== Pro-adrenomedullin (ADM), Homo sapiens [P35318] ==

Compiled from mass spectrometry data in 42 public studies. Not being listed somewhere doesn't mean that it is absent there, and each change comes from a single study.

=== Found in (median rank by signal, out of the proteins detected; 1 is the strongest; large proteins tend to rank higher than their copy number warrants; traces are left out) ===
- urine | no. 650 of 2000 (5 studies, 220 to 1300)
- dermal lymphatic endothelial cells | no. 990 of 4600 (1 study)
- cerebrospinal fluid | no. 790 of 1300 (5 studies, 53 to 1000)
- HFFF-TERT fibroblasts (Homo sapiens with Human betaherpesvirus 5) | no. 2500 of 7800 (1 study)
- OVCAR-8 cells | no. 2900 of 6600 (1 study)
- colon organoids | no. 3400 of 6800 (1 study)
- HFFF2 cells (Homo sapiens with Human betaherpesvirus 5) | no. 3700 of 6800 (1 study)
- JJN-3 cells | no. 5500 of 8400 (1 study)
- 1321N1 cells | no. 6900 of 11000 (1 study)

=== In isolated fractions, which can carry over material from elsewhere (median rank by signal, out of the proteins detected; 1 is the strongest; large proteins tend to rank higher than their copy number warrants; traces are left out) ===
- J82 cells, extracellular matrix | no. 58 of 430 (1 study)
- HS-5 cells, culture medium | no. 160 of 1900 (1 study)
- PANC-1 cells, culture medium | no. 210 of 1200 (1 study)
- MHCC97L cells, culture medium | no. 230 of 1100 (1 study)
- UM-UC-3 cells, extracellular matrix | no. 190 of 650 (1 study)
- WI-26 fibroblasts, culture medium | no. 370 of 2000 (1 study)
- HaCaT cells, culture medium | no. 300 of 1300 (1 study)
- bone marrow mesenchymal stromal cells, culture medium | no. 380 of 1900 (1 study)
- SW480 cells, culture medium | no. 630 of 5100 (1 study)
- stem cells from human exfoliated deciduous teeth, culture medium | no. 410 of 2100 (1 study)
- pancreatic stellate cells, culture medium | no. 310 of 1100 (1 study)
- dental pulp stem cells, culture medium | no. 480 of 2300 (1 study)
- MDA-MB-231 cells, culture medium | no. 570 of 3000 (1 study)
- dermal fibroblasts, culture medium | no. 410 of 1500 (2 studies, 120 to 700)
- cancer-associated fibroblasts, culture medium | no. 700 of 4100 (1 study)
- colorectal cancer organoids, culture medium | no. 750 of 3700 (1 study)
- colorectal cancer cell lines, culture medium | no. 970 of 4100 (1 study)
- lung cancer cell lines, culture medium | no. 1200 of 4100 (1 study)

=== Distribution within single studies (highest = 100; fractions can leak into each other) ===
- cancer-associated fibroblasts culture medium 100, colorectal cancer cell lines culture medium 48, lung cancer cell lines culture medium 46, pancreatic cancer cell lines culture medium 11
- NCI-H23 cells culture medium 100, NCI-H1437 cells culture medium 18, NCI-H1975 cells culture medium 14

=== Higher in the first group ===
- albumin-depleted amniotic fluid from pregnant women | about 31-33 weeks vs about 20 weeks of gestation | 2.5× (n=7)
- human HFFF-TERT fibroblasts | MG132 (from 2 h after infection) vs no MG132, in vaccinia virus infection at 12 h | 3.7× (n=3)
- cell surface of human HF-TERT fibroblasts infected with HCMV for 72 h | HCMV lacking UL148 vs wild-type HCMV | 2.4× (n=2)
- cell surface of human HF-TERT fibroblasts infected with HCMV for 72 h | HCMV lacking UL148 and UL148D vs wild-type HCMV | 2.3× (n=2)
- human PANC-1 pancreatic cancer cells | PRLX-93936 (500 nM, 10 h) vs DMSO | 2.2× (n=3)
- human PANC-1 pancreatic cancer cells | RMC-7977 (168 h) vs DMSO | 2.1× (n=3)
- in vitro differentiated human SGBS adipocytes | 10 µM TBBPA vs DMSO (8 days) | quantified only in TBBPA 10 µM 8d (n=4)

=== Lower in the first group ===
- human HFFF-TERT fibroblasts | vaccinia virus 12 h vs 18 h mock | 1.7× (n=3)
- human HFFF-TERT fibroblasts | vaccinia virus 18 h vs 18 h mock | 1.9× (n=3)
- human hiPSC-derived Ngn2-induced neurons vs human hiPSCs | Ngn2-induced neurons (18 days) vs hiPSCs | quantified only in hiPSC (n=2)
- human induced pluripotent stem cells 201B7 vs human dermal fibroblasts HDF1388 in culture | iPSC 201B7 vs parental dermal fibroblasts | quantified only in Fibroblasts (n=3)
- serum-free culture medium of human MDA-MB-231 breast cancer cells | palbociclib (7 days) vs DMSO | 1.5× (n=3)
- human MDA-MB-231 triple-negative breast cancer cells | radioresistant vs parental (radiosensitive) | quantified only in parental (n=3)

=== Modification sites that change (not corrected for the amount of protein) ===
- S153 phosphorylation (P35318): human retinal pigment epithelial cells | okadaic acid vs untreated | 3× higher (n=3)